**Amino acids and related metabolites in human HEK293T cells transfected with an empty vector**

Human HEK293T embryonic kidney cells were transiently transfected with an empty expression vector and grown in standard serum-containing DMEM. Their small-molecule extracts were profiled with a targeted panel of amino acids, amino acid derivatives and related small metabolites. These cells are the control condition in a study of hSPAR, a small membrane micropeptide reported to restrict glutamine uptake in breast cancer cells.

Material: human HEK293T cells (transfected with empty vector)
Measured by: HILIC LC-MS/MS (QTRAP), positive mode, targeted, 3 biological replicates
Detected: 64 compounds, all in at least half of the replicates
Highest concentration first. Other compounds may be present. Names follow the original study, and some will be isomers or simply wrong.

| rank | compound | seen in |
| --- | --- | --- |
| 1 | Glutamic acid | 3/3 |
| 2 | Glutamine | 3/3 |
| 3 | Citrulline | 3/3 |
| 4 | N-Acetylaspartic acid | 3/3 |
| 5 | Creatine | 3/3 |
| 6 | Cystathionine | 3/3 |
| 7 | Alanine | 3/3 |
| 8 | Proline | 3/3 |
| 9 | Succinic acid | 3/3 |
| 10 | Threonine | 3/3 |
| 11 | Glycine | 3/3 |
| 12 | Aspartic acid | 3/3 |
| 13 | Ornithine | 3/3 |
| 14 | Taurine | 3/3 |
| 15 | Serine | 3/3 |
| 16 | 2-Aminoadipic acid | 3/3 |
| 17 | Lysine | 3/3 |
| 18 | Glutathione disulfide | 3/3 |
| 19 | beta-Alanine | 3/3 |
| 20 | Phosphoethanolamine | 3/3 |
| 21 | gamma-Glutamylcysteine | 3/3 |
| 22 | Leucine | 3/3 |
| 23 | Histidine | 3/3 |
| 24 | Valine | 3/3 |
| 25 | Argininosuccinic acid | 3/3 |
| 26 | S-Adenosylhomocysteine | 3/3 |
| 27 | Isoleucine | 3/3 |
| 28 | trans-4-Hydroxyproline | 3/3 |
| 29 | Phosphoserine | 3/3 |
| 30 | N-Acetylneuraminic acid | 3/3 |
| 31 | Serotonin | 3/3 |
| 32 | Asparagine | 3/3 |
| 33 | Arginine | 3/3 |
| 34 | Phenylalanine | 3/3 |
| 35 | Tyrosine | 3/3 |
| 36 | Urea | 3/3 |
| 37 | GABA | 3/3 |
| 38 | Trp-Glu | 3/3 |
| 39 | Carnosine | 3/3 |
| 40 | Tryptophan | 3/3 |
| 41 | 5-Aminopentanoic acid | 3/3 |
| 42 | 1-Methylhistidine | 3/3 |
| 43 | Cysteine | 3/3 |
| 44 | Methionine | 3/3 |
| 45 | Homoarginine | 3/3 |
| 46 | Homocystine | 3/3 |
| 47 | Ethanolamine | 3/3 |
| 48 | N-Acetylglutamine | 3/3 |
| 49 | 5-Hydroxylysine | 3/3 |
| 50 | Cystine | 3/3 |
| 51 | 3-Methylhistidine | 3/3 |
| 52 | 2-Aminobutyric acid | 2/3 |
| 53 | Methionine sulfoxide | 3/3 |
| 54 | Gly-Leu | 3/3 |
| 55 | N6-Acetyllysine | 3/3 |
| 56 | Dimethylglycine | 3/3 |
| 57 | Asp-Phe | 3/3 |
| 58 | Homocitrulline | 3/3 |
| 59 | Gly-Pro | 3/3 |
| 60 | Kynurenine | 3/3 |
| 61 | 4-Acetamidobutanoic acid | 3/3 |
| 62 | Pipecolic acid | 3/3 |
| 63 | N-Acetyltyrosine | 2/3 |
| 64 | Isovalerylglycine | 3/3 |

Glutamic acid and glutamine dominate the panel, as expected for cultured cells fed glutamine-rich medium. Citrulline, N-acetylaspartic acid, creatine and cystathionine also rank above most proteinogenic amino acids. The panel covers only targeted amino acid–related compounds, so the ranking reflects that selection rather than the whole metabolome.